== Danio rerio irf2bp2b (Interferon regulatory factor 2-binding protein 2-B) ==

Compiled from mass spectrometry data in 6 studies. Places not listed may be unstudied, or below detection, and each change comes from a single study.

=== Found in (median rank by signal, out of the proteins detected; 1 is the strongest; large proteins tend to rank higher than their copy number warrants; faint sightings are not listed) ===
- retina; rank 730 of 1300 (1 study)
- embryo; rank 1800 of 7700 (1 study)
- liver; rank 2600 of 5200 (1 study)
- atrium; rank 2700 of 5300 (1 study)
- ventricle; rank 2800 of 5000 (1 study)
- PAC2 cells; rank 3200 of 6400 (1 study)
- larval trunk; rank 3800 of 5700 (1 study)

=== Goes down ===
- zebrafish PAC2 embryonic cell line cultured cells; day 18 (early stationary phase) vs day 7 (mid-exponential phase): 1.7-fold (n=3)